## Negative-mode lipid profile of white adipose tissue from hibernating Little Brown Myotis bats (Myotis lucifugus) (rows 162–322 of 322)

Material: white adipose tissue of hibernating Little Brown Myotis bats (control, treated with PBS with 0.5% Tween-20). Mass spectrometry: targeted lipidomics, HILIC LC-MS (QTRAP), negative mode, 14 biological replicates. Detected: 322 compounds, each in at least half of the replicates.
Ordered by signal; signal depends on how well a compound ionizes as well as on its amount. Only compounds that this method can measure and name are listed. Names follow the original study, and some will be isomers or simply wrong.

| Rank | Name |
| --- | --- |
| 162 | PC 18:0/18:0 |
| 163 | PG 16:1_18:2 |
| 164 | PE 18:0/18:0 |
| 165 | PE 18:2/18:3 |
| 166 | PE P-18:1/18:3 |
| 167 | PG 16:0_16:1 |
| 168 | PC 18:2/18:3 |
| 169 | PE 16:0/16:0 |
| 170 | PE 17:0/20:4 |
| 171 | PC 16:0/12:0 |
| 172 | PE O-18:0/18:3 |
| 173 | LPC 20:3 |
| 174 | LPE 18:3 |
| 175 | FA 24:1 |
| 176 | PC 18:1/22:6 |
| 177 | PE P-16:0/20:3 |
| 178 | PE P-16:0/18:3 |
| 179 | PC 18:0/22:4 |
| 180 | PS 18:0_18:0 |
| 181 | PG 16:0_18:0 |
| 182 | PE 17:0/18:1 |
| 183 | PE 16:0/22:6 |
| 184 | PE O-18:0/16:0 |
| 185 | PS 16:1_18:1 |
| 186 | LPC 24:0 |
| 187 | PC 16:0/14:1 |
| 188 | LPC 20:1 |
| 189 | PC 14:0/22:5 |
| 190 | PC 18:2/20:5 |
| 191 | PE 17:0/20:2 |
| 192 | PE O-16:0/20:5 |
| 193 | PE 18:0/15:0 |
| 194 | PE O-18:0/22:6 |
| 195 | LPE 17:0 |
| 196 | PC 18:1/22:4 |
| 197 | PC 18:1/20:1 |
| 198 | PE 18:0/22:4 |
| 199 | LPC 22:0 |
| 200 | PE 18:0/16:1 |
| 201 | PC 17:0/20:5 |
| 202 | PC 18:2/22:5 |
| 203 | PE 17:0/22:5 |
| 204 | PC 18:0/20:0 |
| 205 | PC 18:2/20:1 |
| 206 | PG 16:1_18:0 |
| 207 | PC 17:0/22:5 |
| 208 | PC 16:0/20:1 |
| 209 | PG 16:0_20:3 |
| 210 | LPC 22:6 |
| 211 | PC 12:0/18:2 |
| 212 | PC 20:0/22:5 |
| 213 | PC 18:0/14:0 |
| 214 | PG 16:0_20:2 |
| 215 | PE 15:0/22:5 |
| 216 | PS 16:1_18:0 |
| 217 | PE 15:0/20:2 |
| 218 | PS 18:0_18:2 |
| 219 | PC 20:0/20:5 |
| 220 | PC 20:0/16:1 |
| 221 | PE 16:0/22:4 |
| 222 | PC 12:0/16:1 |
| 223 | PE 18:1/20:1 |
| 224 | PE O-18:0/22:4 |
| 225 | PS 16:1_16:1 |
| 226 | PE 17:0/22:4 |
| 227 | PE 16:0/20:3 |
| 228 | PE O-16:0/18:1 |
| 229 | PC 14:0/20:5 |
| 230 | PC 16:0/18:4 |
| 231 | PE O-18:0/20:3 |
| 232 | PE O-16:0/18:2 |
| 233 | PC 18:2/20:3 |
| 234 | PE O-16:0/22:6 |
| 235 | LPC 20:2 |
| 236 | PC 15:0/20:4 |
| 237 | PS 16:0_16:1 |
| 238 | PC 18:1/20:2 |
| 239 | PC 16:0/20:2 |
| 240 | LPE 22:4 |
| 241 | PC 18:1/14:1 |
| 242 | PC 17:0/22:6 |
| 243 | PE O-16:0/22:4 |
| 244 | PG 16:0_16:0 |
| 245 | PC 18:2/22:6 |
| 246 | PE O-16:0/16:1 |
| 247 | PE 18:1/20:2 |
| 248 | PC 17:0/20:3 |
| 249 | LPE 20:3 |
| 250 | PC 18:0/20:1 |
| 251 | LPE 20:1 |
| 252 | PC 12:0/20:4 |
| 253 | LPE 20:0 |
| 254 | PS 16:0_20:3 |
| 255 | PC 18:2/14:1 |
| 256 | PE 14:0/18:1 |
| 257 | PE 18:0/20:2 |
| 258 | LPC 24:1 |
| 259 | PE 18:0/16:0 |
| 260 | PC 15:0/22:5 |
| 261 | LPC 22:1 |
| 262 | PG 18:1_18:3 |
| 263 | PE 14:0/18:2 |
| 264 | PC 14:0/22:6 |
| 265 | PE 18:0/20:1 |
| 266 | PC 18:2/20:2 |
| 267 | PC 18:0/18:4 |
| 268 | PC 20:0/20:3 |
| 269 | PC 18:0/20:2 |
| 270 | PC 15:0/22:6 |
| 271 | PC 14:0/22:4 |
| 272 | PS 16:0/16:0 |
| 273 | PE 14:0/20:4 |
| 274 | PE 14:0/16:1 |
| 275 | PC 20:0/14:1 |
| 276 | PS 16:0_18:2 |
| 277 | PC 17:0/22:4 |
| 278 | PE O-16:0/16:0 |
| 279 | PC 18:2/22:4 |
| 280 | PC 20:0/22:6 |
| 281 | PS 22:4_22:5 |
| 282 | PC 14:0/20:1 |
| 283 | PC 14:0/20:3 |
| 284 | PS 16:0_18:1 |
| 285 | PE P-16:0/16:0 |
| 286 | PE 16:0/14:0 |
| 287 | PC 20:0/22:4 |
| 288 | PC 16:0/22:2 |
| 289 | PG 18:1_18:1 |
| 290 | PG 18:2_18:2 |
| 291 | LPE 22:0 |
| 292 | PE O-16:0/20:3 |
| 293 | PE P-14:0/18:1 |
| 294 | PE P-16:0/18:0 |
| 295 | PS 16:1/18:1 |
| 296 | LPE 22:6 |
| 297 | PI 20:0_20:4 |
| 298 | PE 14:0/22:2 |
| 299 | PC 18:1/22:2 |
| 300 | LPE 20:2 |
| 301 | PE 16:0/20:1 |
| 302 | PC 14:0/20:2 |
| 303 | PI 18:1_18:3 |
| 304 | PG 14:0_16:0 |
| 305 | LPE 15:0 |
| 306 | PC 15:0/20:3 |
| 307 | PI 16:0_16:1 |
| 308 | PI 16:1_18:1 |
| 309 | PE 16:0/20:2 |
| 310 | PI 16:1_18:0 |
| 311 | LPE 22:1 |
| 312 | LPE 24:0 |
| 313 | LPC 12:0 |
| 314 | PI 16:0_16:0 |
| 315 | PE P-16:0/20:1 |
| 316 | PI 18:0_22:4 |
| 317 | PI 18:2_18:2 |
| 318 | PI 16:0_20:1 |
| 319 | LPE 24:1 |
| 320 | PI 20:0_20:3 |
| 321 | PE 14:0/22:6 |
| 322 | PE 14:0/22:4 |